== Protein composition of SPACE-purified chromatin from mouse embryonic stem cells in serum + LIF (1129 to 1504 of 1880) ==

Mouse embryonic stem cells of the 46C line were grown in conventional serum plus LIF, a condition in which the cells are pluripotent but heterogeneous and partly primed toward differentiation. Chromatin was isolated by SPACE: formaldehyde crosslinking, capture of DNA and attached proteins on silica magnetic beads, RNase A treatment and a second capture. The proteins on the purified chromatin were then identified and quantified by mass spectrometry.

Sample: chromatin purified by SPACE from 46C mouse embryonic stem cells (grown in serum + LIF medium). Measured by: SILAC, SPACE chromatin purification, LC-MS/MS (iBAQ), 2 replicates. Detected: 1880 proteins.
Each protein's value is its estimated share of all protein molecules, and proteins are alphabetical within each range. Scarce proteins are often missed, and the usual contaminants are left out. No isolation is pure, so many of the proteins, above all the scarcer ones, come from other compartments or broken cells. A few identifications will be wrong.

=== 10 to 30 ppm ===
Gene	Name	Known location
Abt1	Activator of basal transcription 1	nucleus and nucleolus
Acly	ATP-citrate synthase	cytoplasm and cytosol
Atf7ip2	Activating transcription factor 7-interacting protein 2	nucleus
Blm	RecQ-like DNA helicase BLM	nucleus
Canx	Calnexin	endoplasmic reticulum and mitochondrion
Cct3	T-complex protein 1 subunit gamma	cytoplasm
Cdv3	Protein CDV3	cytoplasm
Chaf1a	Chromatin assembly factor 1 subunit A	nucleus
Eef1g	Elongation factor 1-gamma	
Ess2	Splicing factor ESS-2 homolog	nucleus
Gpatch1	G patch domain-containing protein 1	
Gpkow	G-patch domain and KOW motifs-containing protein	nucleus
Gtf3c2	General transcription factor 3C polypeptide 2	nucleus
Gtf3c5	General transcription factor 3C polypeptide 5	nucleus
Hpf1	Histone PARylation factor 1	chromosome and nucleus
Kdm3b	Lysine-specific demethylase 3B	nucleus
Kin	DNA/RNA-binding protein KIN17	nucleus and cytoplasm
Las1l	Ribosomal biogenesis protein LAS1L	nucleus and nucleolus
Men1	Menin	nucleus
Mettl14	N(6)-adenosine-methyltransferase non-catalytic subunit METTL14	nucleus
Mob1a/Mob1b	MOB kinase activator 1A	
Ncoa3	Nuclear receptor coactivator 3	cytoplasm and nucleus
Nedd4	E3 ubiquitin-protein ligase NEDD4	cytoplasm and nucleus
Nmd3	60S ribosomal export protein NMD3	cytoplasm and nucleus
Nup133	Nuclear pore complex protein Nup133	nucleus and nuclear pore complex
Ostf1	Osteoclast-stimulating factor 1	cytoplasm
Prim1	DNA primase small subunit	
Q8R3Y5	Uncharacterized protein C19orf47 homolog	
Rarg	Retinoic acid receptor gamma	nucleus and cytoplasm
Rfx1	MHC class II regulatory factor RFX1	nucleus
Rpp38	Ribonuclease P protein subunit p38	nucleus and nucleolus
Rtf2	Replication termination factor 2	chromosome
Sart3	Spliceosome associated factor 3, U4/U6 recycling protein	nucleus and nucleoplasm
Sirt1	NAD-dependent protein deacetylase sirtuin-1	nucleus and pml body
Spen	Msx2-interacting protein	nucleus
Tex10	Testis-expressed protein 10	nucleus and nucleolus
Tfam	Transcription factor A, mitochondrial	mitochondrion and nucleus
UBE2E3	Ubiquitin-conjugating enzyme E2 E3	nucleus and cytoplasm
Wac	WW domain-containing adapter protein with coiled-coil	nucleus
Ybx3	Y-box-binding protein 3	cytoplasm and nucleus
Zc3h14	Zinc finger CCCH domain-containing protein 14	nucleus
Znf148	Zinc finger protein 148	nucleus

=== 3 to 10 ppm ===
Gene name	Name	Known location
Abce1	ATP-binding cassette sub-family E member 1	cytoplasm and mitochondrion
Adar	Double-stranded RNA-specific adenosine deaminase	cytoplasm and nucleus
Adk	Adenosine kinase	nucleus and cytoplasm
Adnp2	Activity-dependent neuroprotector homeobox protein 2	nucleus
Adss2	Adenylosuccinate synthetase isozyme 2	cytoplasm and mitochondrion
Ahsa1	Activator of 90 kDa heat shock protein ATPase homolog 1	cytoplasm and cytosol
Anxa11	Annexin A11	cytoplasm and melanosome
Arid1a	AT-rich interactive domain-containing protein 1A	nucleus
Arih1	E3 ubiquitin-protein ligase ARIH1	cytoplasm and nucleus
Atf7ip	Activating transcription factor 7-interacting protein 1	nucleus
Aurka	Aurora kinase A	cytoplasm and cytoskeleton
Bcor	BCL-6 corepressor	nucleus
Brca1	Breast cancer type 1 susceptibility protein homolog	nucleus and chromosome
Brd8	Bromodomain-containing protein 8	nucleus
Brpf1	Peregrin	nucleus and chromosome
Bzw2	eIF5-mimic protein 1	cytoplasm
Capzb	F-actin-capping protein subunit beta	cytoplasm and cytoskeleton
Casp3	Caspase-3	cytoplasm
Cbx2	Chromobox protein homolog 2	nucleus and chromosome
Ccnb1	G2/mitotic-specific cyclin-B1	cytoplasm and nucleus
Ccnl2	Cyclin-L2	nucleus and nucleoplasm
Ccnt2	Cyclin-T2	cytoplasm and perinuclear region
Cct4	T-complex protein 1 subunit delta	cytoplasm and melanosome
Cct5	T-complex protein 1 subunit epsilon	cytoplasm and cytoskeleton
Cct6a	T-complex protein 1 subunit zeta	cytoplasm
Cct7	T-complex protein 1 subunit eta	cytoplasm
Cdca7l	Cell division cycle-associated 7-like protein	cytoplasm and nucleus
Cdk2	Cyclin-dependent kinase 2	cytoplasm and cytoskeleton
Cdyl2	Chromodomain Y-like protein 2	nucleus
Cenpt	Centromere protein T	nucleus and chromosome
Cenpu	Centromere protein U	cytoplasm and nucleus
Chaf1b	Chromatin assembly factor 1 subunit B	nucleus and cytoplasm
Chd7	Chromodomain-helicase-DNA-binding protein 7	nucleus
Chd8	Chromodomain-helicase-DNA-binding protein 8	nucleus
Chek2	Serine/threonine-protein kinase Chk2	nucleus and pml body
Chmp4b	Charged multivesicular body protein 4b	cytoplasm and cytosol
Ciapin1	Anamorsin	cytoplasm and nucleus
Ckap2	Cytoskeleton-associated protein 2	cytoplasm and cytoskeleton
Clk1	Dual specificity protein kinase CLK1	nucleus
Clk2	Dual specificity protein kinase CLK2	nucleus
Cmas	N-acylneuraminate cytidylyltransferase	nucleus
Cmpk1	UMP-CMP kinase	nucleus and cytoplasm
Cndp2	Cytosolic non-specific dipeptidase	cytoplasm
Cpne3/Cpne2/Cpne9/…	Copine-3	nucleus and cytoplasm
Crebbp	Histone lysine acetyltransferase CREBBP	cytoplasm and nucleus
Crkl	Crk-like protein	
Csnk1d	Casein kinase I isoform delta	cytoplasm and nucleus
Csnk2a2	Casein kinase II subunit alpha'	nucleus and cytoplasm
Csrp1	Cysteine and glycine-rich protein 1	nucleus
Csrp2	Cysteine and glycine-rich protein 2	nucleus
Cul2	Cullin-2	nucleus
Ddx20	Probable ATP-dependent RNA helicase DDX20	cytoplasm and nucleus
Ddx31	ATP-dependent DNA helicase DDX31	nucleus and nucleolus
Ddx3x/D1Pas1	ATP-dependent RNA helicase DDX3X	cell membrane and nucleus
Ddx6	Probable ATP-dependent RNA helicase DDX6	cytoplasm and p-body
Denr	Density-regulated protein	cytoplasm
Dgcr8	Microprocessor complex subunit DGCR8	nucleus and nucleolus
Dhx33	ATP-dependent RNA helicase DHX33	nucleus and nucleolus
Diaph3	Protein diaphanous homolog 3	cytoplasm and nucleus
Dmrt1	Doublesex- and mab-3-related transcription factor 1	nucleus
Dnajb1	DnaJ homolog subfamily B member 1	cytoplasm and nucleus
Dnttip1	Deoxynucleotidyltransferase terminal-interacting protein 1	nucleus
Eaf1	ELL-associated factor 1	nucleus and cajal body
Ect2	Protein ECT2	nucleus and cytoplasm
Eef1d	Elongation factor 1-delta	nucleus
Eif2a	Eukaryotic translation initiation factor 2A	
Eif3b	Eukaryotic translation initiation factor 3 subunit B	cytoplasm and stress granule
Eif3l	Eukaryotic translation initiation factor 3 subunit L	cytoplasm
Eif4g1	Eukaryotic translation initiation factor 4 gamma 1	cytoplasm and nucleus
Elavl2	ELAV-like protein 2	
Elf2	ETS-related transcription factor Elf-2	nucleus
Ell	RNA polymerase II elongation factor ELL	nucleus and cajal body
Eloa	Elongin-A	nucleus
Emc1	ER membrane protein complex subunit 1	endoplasmic reticulum
Ep300	Histone acetyltransferase p300	cytoplasm and nucleus
Ep400	E1A-binding protein p400	nucleus
Ercc3	General transcription and DNA repair factor IIH helicase/translocase subunit XPB	nucleus
Exosc2	Exosome complex component RRP4	cytoplasm and nucleus
Exosc4	Exosome complex component RRP41	cytoplasm and nucleus
Exosc5	Exosome complex component RRP46	nucleus and nucleolus
Exosc7	Exosome complex exonuclease RRP42	nucleus and nucleolus
Ezh1	Histone-lysine N-methyltransferase EZH1	nucleus
Fam111a	Serine protease FAM111A	nucleus and chromosome
Fancd2	Fanconi anemia group D2 protein homolog	nucleus
Fbxl19	F-box/LRR-repeat protein 19	
Fbxo28	F-box only protein 28	chromosome and centromere
Foxd1/Foxq1/Foxd4/…	Forkhead box protein D1	nucleus
Foxj3	Forkhead box protein J3	nucleus
Foxk2	Forkhead box protein K2	nucleus and cytoplasm
Fxr1	RNA-binding protein FXR1	cytoplasm and cytoplasmic ribonucleoprotein granule
Gclm	Glutamate--cysteine ligase regulatory subunit	
Gpatch11	G patch domain-containing protein 11	chromosome and centromere
Gpatch8	G patch domain-containing protein 8	
Gpc4	Glypican-4	cell membrane and secreted
Grsf1	G-rich sequence factor 1	mitochondrion
Gtf3c4	General transcription factor 3C polypeptide 4	nucleus
Haspin	Serine/threonine-protein kinase haspin	nucleus and chromosome
Hic2	Hypermethylated in cancer 2 protein	nucleus
Hira	Protein HIRA	nucleus and pml body
Hjurp	Holliday junction recognition protein	nucleus and nucleolus
Hltf	Helicase-like transcription factor	cytoplasm and nucleus
Hsp90b1	Endoplasmin	endoplasmic reticulum and sarcoplasmic reticulum lumen
Hspa5	Endoplasmic reticulum chaperone BiP	endoplasmic reticulum and melanosome
Hspd1	60 kDa heat shock protein, mitochondrial	mitochondrion
Hsph1	Heat shock protein 105 kDa	cytoplasm and nucleus
Ice1	Little elongation complex subunit 1	nucleus and cajal body
Idh1	Isocitrate dehydrogenase [NADP] cytoplasmic	cytoplasm and cytosol
Igbp1	Immunoglobulin-binding protein 1	cytoplasm
Igf2bp3	Insulin-like growth factor 2 mRNA-binding protein 3	nucleus and cytoplasm
Impact	Protein IMPACT	cytoplasm
Ing3	Inhibitor of growth protein 3	nucleus
Ints12	Integrator complex subunit 12	nucleus
Ints3	Integrator complex subunit 3	nucleus and cytoplasm
Ipo5	Importin-5	cytoplasm and nucleus
Ipo7	Importin-7	cytoplasm and nucleus
Irf2bp1	Interferon regulatory factor 2-binding protein 1	nucleus
Irf2bp2	Interferon regulatory factor 2-binding protein 2	cytoplasm and nucleus
Jade3	Protein Jade-3	
Kdm5c	Lysine-specific demethylase 5C	nucleus
Khdc4	KH homology domain-containing protein 4	nucleus and cytoplasm
Klf2	Krueppel-like factor 2	nucleus
Kmt2a	Histone-lysine N-methyltransferase 2A	nucleus
Kmt2d	Histone-lysine N-methyltransferase 2D	nucleus
Kmt5c	Histone-lysine N-methyltransferase KMT5C	nucleus and chromosome
Kpna1	Importin subunit alpha-5	cytoplasm and nucleus
Kpna3	Importin subunit alpha-4	cytoplasm and nucleus
Lars1	Leucine--tRNA ligase, cytoplasmic	cytoplasm
Lrrc40	Leucine-rich repeat-containing protein 40	
Lrrc47	Leucine-rich repeat-containing protein 47	
Mad2l1	Mitotic spindle assembly checkpoint protein MAD2A	nucleus and chromosome
Mapk15	Mitogen-activated protein kinase 15	cytoplasm and cytoskeleton
Mbnl2/Mbnl1	Muscleblind-like protein 2	nucleus and cytoplasm
Mcmbp	Mini-chromosome maintenance complex-binding protein	nucleus
Mcrs1	Microspherule protein 1	nucleus and nucleolus
Mepce	7SK snRNA methylphosphate capping enzyme	nucleus
Metap2	Methionine aminopeptidase 2	cytoplasm
Mettl3	N(6)-adenosine-methyltransferase catalytic subunit METTL3	nucleus and cytoplasm
Mllt10	Protein AF-10	nucleus
Mnd1	Meiotic nuclear division protein 1 homolog	nucleus
Morc1	MORC family CW-type zinc finger protein 1	nucleus
Mtap	S-methyl-5'-thioadenosine phosphorylase	cytoplasm and nucleus
Mtf2	Metal-response element-binding transcription factor 2	nucleus
Mthfd1	C-1-tetrahydrofolate synthase, cytoplasmic	cytoplasm
Myh9	Myosin-9	cytoplasm and cytoskeleton
Myl12b/Myl9	Myosin regulatory light chain 12B	
Napa	Alpha-soluble NSF attachment protein	cell membrane
Napg	Gamma-soluble NSF attachment protein	membrane and Golgi
Ncapd3	Condensin-2 complex subunit D3	nucleus
Ncaph	Condensin complex subunit 2	nucleus and cytoplasm
Ncor1	Nuclear receptor corepressor 1	nucleus
Nelfcd	Negative elongation factor D	nucleus
Nepro	Nucleolus and neural progenitor protein	nucleus and nucleolus
Nfrkb	Nuclear factor related to kappa-B-binding protein	nucleus
Nol12	Nucleolar protein 12	nucleus and nucleolus
Nom1	Nucleolar MIF4G domain-containing protein 1	nucleus and nucleolus
Nop9	Nucleolar protein 9	
Nopchap1	NOP protein chaperone 1	nucleus
Nova1	RNA-binding protein Nova-1	nucleus
Nploc4	Nuclear protein localization protein 4 homolog	cytoplasm and cytosol
Nrde2	Nuclear exosome regulator NRDE2	nucleus and nucleolus
Nsd2	Histone-lysine N-methyltransferase NSD2	nucleus and chromosome
Nsfl1c	NSFL1 cofactor p47	nucleus and Golgi
Nsmce1	Non-structural maintenance of chromosomes element 1 homolog	nucleus and chromosome
Nsmce3	Non-structural maintenance of chromosomes element 3 homolog	cytoplasm and nucleus
Nsun5	28S rRNA (cytosine-C(5))-methyltransferase	nucleus and nucleolus
Nthl1	Endonuclease III-like protein 1	nucleus and mitochondrion
Nub1	NEDD8 ultimate buster 1	nucleus
Nubp2	Cytosolic Fe-S cluster assembly factor NUBP2	nucleus and cytoplasm
Nudc	Nuclear migration protein nudC	cytoplasm and cytoskeleton
Nudt16l1	Tudor-interacting repair regulator protein	nucleus
Nufip1	FMR1-interacting protein NUFIP1	nucleus
Nup107	Nuclear pore complex protein Nup107	nucleus and nuclear pore complex
Nup160	Nuclear pore complex protein Nup160	nucleus and nuclear pore complex
Nup37	Nucleoporin Nup37	chromosome and centromere
Nup98	Nuclear pore complex protein Nup98-Nup96	nucleus and nuclear pore complex
Paics	Bifunctional phosphoribosylaminoimidazole carboxylase/phosphoribosylaminoimidazole succinocarboxamide synthetase	
Papola	Poly(A) polymerase alpha	nucleus
Paxip1	PAX-interacting protein 1	nucleus and chromosome
Pcid2	PCI domain-containing protein 2	cytoplasm and nucleus
Pdcd4	Programmed cell death protein 4	nucleus and cytoplasm
Pdlim1	PDZ and LIM domain protein 1	cytoplasm and cytoskeleton
Pef1	Peflin	cytoplasm and endoplasmic reticulum
Pelp1	Proline-, glutamic acid- and leucine-rich protein 1	nucleus and nucleolus
Pfas	Phosphoribosylformylglycinamidine synthase	cytoplasm
Phf2	Lysine-specific demethylase PHF2	nucleus and nucleolus
Phf8	Histone lysine demethylase PHF8	nucleus and nucleolus
Pinx1	PIN2/TERF1-interacting telomerase inhibitor 1	nucleus and nucleolus
Pola2	DNA polymerase alpha subunit B	nucleus
Pole	DNA polymerase epsilon catalytic subunit A	nucleus
Polr1e	DNA-directed RNA polymerase I subunit RPA49	nucleus and nucleolus
Polr1f	DNA-directed RNA polymerase I subunit RPA43	nucleus and nucleolus
Polr2h	DNA-directed RNA polymerases I, II, and III subunit RPABC3	nucleus and nucleolus
Polr2i	DNA-directed RNA polymerase II subunit RPB9	nucleus and nucleolus
Pom121	Nuclear envelope pore membrane protein POM 121	nucleus and nuclear pore complex
Pou2f1	POU domain, class 2, transcription factor 1	nucleus
Pphln1	Periphilin-1	nucleus and cytoplasm
Ppil3	Peptidyl-prolyl cis-trans isomerase-like 3	
Ppp2ca/Ppp2cb	Serine/threonine-protein phosphatase 2A catalytic subunit alpha isoform	cytoplasm and nucleus
Ppp4r3a	Serine/threonine-protein phosphatase 4 regulatory subunit 3A	cytoplasm and cytoskeleton
Prkci	Protein kinase C iota type	cytoplasm and membrane
Prr12	Proline-rich protein 12	nucleus and postsynaptic density
Prrc2c	Protein PRRC2C	cytoplasm and stress granule
Psmd5	26S proteasome non-ATPase regulatory subunit 5	
Psrc1	Proline/serine-rich coiled-coil protein 1	cytoplasm and cytoskeleton
Qrich1	Transcriptional regulator QRICH1	nucleus and cytoplasm
Rab1a/Rab10/Rab1b/…	Ras-related protein Rab-1A	Golgi and endoplasmic reticulum
Rad23b	UV excision repair protein RAD23 homolog B	nucleus and cytoplasm
Rad50	DNA repair protein RAD50	nucleus and chromosome
Rae1	mRNA export factor	cytoplasm and nucleus
Rbm12b2	RNA-binding protein 12B-B	
Rbm15b	Putative RNA-binding protein 15B	nucleus and nucleoplasm
Rbm4	RNA-binding protein 4	nucleus and nucleolus
Rbm47	RNA-binding protein 47	nucleus and cytoplasm
Rexo1	RNA exonuclease 1 homolog	nucleus
Rfc2	Replication factor C subunit 2	nucleus
Rfc5	Replication factor C subunit 5	nucleus
Riox2	Ribosomal oxygenase 2	nucleus and nucleolus
Rnaseh2b	Ribonuclease H2 subunit B	nucleus
Rnf220	E3 ubiquitin-protein ligase Rnf220	cytoplasm and nucleus
Rnf4	E3 ubiquitin-protein ligase RNF4	cytoplasm and nucleus
Rngtt	mRNA-capping enzyme	nucleus
Rpf1	Ribosome production factor 1	nucleus and nucleolus
Rpl35a	Large ribosomal subunit protein eL33	cytoplasm
Rprd1a	Regulation of nuclear pre-mRNA domain-containing protein 1A	nucleus
Rreb1	Ras-responsive element-binding protein 1	nucleus
Rrp8	Ribosomal RNA-processing protein 8	nucleus and nucleolus
RtcA	RNA 3'-terminal phosphate cyclase	nucleus and nucleoplasm
Saal1	Protein SAAL1	nucleus
Samhd1	Deoxynucleoside triphosphate triphosphohydrolase SAMHD1	nucleus and chromosome
Sbds	Ribosome maturation protein SBDS	cytoplasm and nucleus
Sec61b	Protein transport protein Sec61 subunit beta	endoplasmic reticulum
Senp1	Sentrin-specific protease 1	nucleus and cytoplasm
Setd1a	Histone-lysine N-methyltransferase SETD1A	nucleus and chromosome
Setd2	Histone-lysine N-methyltransferase SETD2	nucleus and chromosome
Setdb1	Histone-lysine N-methyltransferase SETDB1	nucleus and chromosome
Setx	Probable helicase senataxin	nucleus and nucleoplasm
Shprh	E3 ubiquitin-protein ligase SHPRH	
Sin3b	Paired amphipathic helix protein Sin3b	nucleus
Smad2/Smad3/Smad9	Mothers against decapentaplegic homolog 2	cytoplasm and nucleus
Smarcal1	SWI/SNF-related matrix-associated actin-dependent regulator of chromatin subfamily A-like protein 1	nucleus
Smc1b	Structural maintenance of chromosomes protein 1B	nucleus and chromosome
Snapc4	snRNA-activating protein complex subunit 4	nucleus
Spindoc	Spindlin interactor and repressor of chromatin-binding protein	nucleus and chromosome
Spty2d1	Protein SPT2 homolog	nucleus and nucleolus
Srm	Spermidine synthase	
Srpk1	SRSF protein kinase 1	cytoplasm and nucleus
Stag3	Cohesin subunit SA-3	nucleus and chromosome
Strap	Serine-threonine kinase receptor-associated protein	cytoplasm and nucleus
Sugt1	Protein SGT1 homolog	cytoplasm and nucleus
Taf1	Transcription initiation factor TFIID subunit 1	nucleus
Taf3	Transcription initiation factor TFIID subunit 3	nucleus
Taf6	Transcription initiation factor TFIID subunit 6	nucleus
Tbl1xr1	F-box-like/WD repeat-containing protein TBL1XR1	nucleus
Tbx3	T-box transcription factor TBX3	nucleus
Tead1	Transcriptional enhancer factor TEF-1	nucleus
Tent2	Poly(A) RNA polymerase GLD2	cytoplasm and nucleus
Tent4b	Terminal nucleotidyltransferase 4B	nucleus and nucleolus
Terf2ip	Telomeric repeat-binding factor 2-interacting protein 1	nucleus and cytoplasm
Tfcp2l1	Transcription factor CP2-like protein 1	nucleus
Tgif1	Homeobox protein TGIF1	nucleus
Thap11	THAP domain-containing protein 11	nucleus and cytoplasm
Tia1	Cytotoxic granule associated RNA binding protein TIA1	nucleus and cytoplasm
Tle3	Transducin-like enhancer protein 3	nucleus
Tnpo3	Transportin-3	nucleus and cytoplasm
Toe1	Target of EGR1 protein 1	nucleus and nucleolus
Topors	E3 ubiquitin-protein ligase Topors	nucleus and pml body
Tox4	TOX high mobility group box family member 4	nucleus and chromosome
Tp53	Cellular tumor antigen p53	cytoplasm and nucleus
Tp53bp1	TP53-binding protein 1	nucleus and chromosome
Tpm3	Tropomyosin alpha-3 chain	cytoplasm and cytoskeleton
Trim44	Tripartite motif-containing protein 44	
Trim71	E3 ubiquitin-protein ligase TRIM71	cytoplasm and p-body
Trmt6	tRNA (adenine(58)-N(1))-methyltransferase non-catalytic subunit TRM6	nucleus
Trrap	Transformation/transcription domain-associated protein	nucleus
Ttn	Titin	cytoplasm and nucleus
Tubb2b/Tubb2a	Tubulin beta-2B chain	cytoplasm and cytoskeleton
Txnl4a	Thioredoxin-like protein 4A	nucleus
Ubap2	Ubiquitin-associated protein 2	nucleus and chromosome
Ube2v2/Ube2v1	Ubiquitin-conjugating enzyme E2 variant 2	
Ubqln4	Ubiquilin-4	nucleus and cytoplasm
Uchl1	Ubiquitin carboxyl-terminal hydrolase isozyme L1	cytoplasm and endoplasmic reticulum
Uimc1	BRCA1-A complex subunit RAP80	nucleus
Usf1	Upstream stimulatory factor 1	nucleus
Usp36	Ubiquitin carboxyl-terminal hydrolase 36	nucleus and nucleolus
Utp25	U3 small nucleolar RNA-associated protein 25 homolog	nucleus and nucleolus
Vapa/Vapb	Vesicle-associated membrane protein-associated protein A	endoplasmic reticulum and cell membrane
Vim	Vimentin	cytoplasm and cytoskeleton
Vps4b	Vacuolar protein sorting-associated protein 4B	late endosome membrane
Wbp2	WW domain-binding protein 2	cytoplasm and nucleus
Wdr18	WD repeat-containing protein 18	nucleus and nucleolus
Wdr77	Methylosome protein WDR77	nucleus and cytoplasm
Xpc	DNA repair protein complementing XP-C cells homolog	nucleus and chromosome
Xpot	Exportin-T	nucleus and cytoplasm
Ywhah	14-3-3 protein eta	cytoplasm
Zbtb11	Zinc finger and BTB domain-containing protein 11	nucleus and nucleolus
Zbtb44	Zinc finger and BTB domain-containing protein 44	nucleus
Zcchc7	Zinc finger CCHC domain-containing protein 7	nucleus and nucleolus
Zfp120	Zinc finger protein 120	nucleus
Zfp809	Zinc finger protein 809	nucleus
Zgpat	Zinc finger CCCH-type with G patch domain-containing protein	nucleus
Znf207	BUB3-interacting and GLEBS motif-containing protein ZNF207	nucleus and chromosome
Znf219	Zinc finger protein 219	nucleus
Znf22	Zinc finger protein 22	nucleus
Znf280c	Zinc finger protein 280C	nucleus
Znf346	Zinc finger protein 346	nucleus and nucleolus
Znf496	Zinc finger protein 496	nucleus
Znf622	Cytoplasmic 60S subunit biogenesis factor ZNF622	cytoplasm and nucleus
Znf771	Zinc finger protein 771	nucleus
Znhit6	Box C/D snoRNA protein 1	
Zranb3	DNA annealing helicase and endonuclease ZRANB3	nucleus and chromosome

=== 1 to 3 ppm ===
Gene	Protein name	Known location
Bag1	BAG family molecular chaperone regulator 1	nucleus and cytoplasm
Ctdp1	RNA polymerase II subunit A C-terminal domain phosphatase	nucleus and cytoplasm
Eri1	3'-5' exoribonuclease 1	cytoplasm and nucleus
Eya3	Protein phosphatase EYA3	cytoplasm and nucleus
Fip1l1	Pre-mRNA 3'-end-processing factor FIP1	nucleus
Foxk1	Forkhead box protein K1	nucleus and cytoplasm
Gon4l	GON-4-like protein	nucleus
Mdh1	Malate dehydrogenase, cytoplasmic	cytoplasm and cytosol
Mier1	Mesoderm induction early response protein 1	nucleus
Nr5a2	Nuclear receptor subfamily 5 group A member 2	nucleus and chromosome
Pbx2/Pbx1	Pre-B-cell leukemia transcription factor 2	nucleus
Phf20	PHD finger protein 20	nucleus
Polr1b	DNA-directed RNA polymerase I subunit RPA2	nucleus and nucleolus
Qtrt1	Queuine tRNA-ribosyltransferase catalytic subunit 1	cytoplasm and mitochondrion
Ranbp3	Ran-binding protein 3	cytoplasm and nucleus
Rcor1/Rcor3	REST corepressor 1	nucleus
Rsbn1	Lysine-specific demethylase 9	nucleus
Shmt1	Serine hydroxymethyltransferase, cytosolic	cytoplasm
Snx3	Sorting nexin-3	early endosome and cytoplasmic vesicle
Taf6l	TAF6-like RNA polymerase II p300/CBP-associated factor-associated factor 65 kDa subunit 6L	nucleus
Tbl1x	F-box-like/WD repeat-containing protein TBL1X	nucleus
Thop1	Thimet oligopeptidase	cytoplasm
Znf687	Zinc finger protein 687	cytoplasm and nucleus
Zpr1	Zinc finger protein ZPR1	nucleus and cytoplasm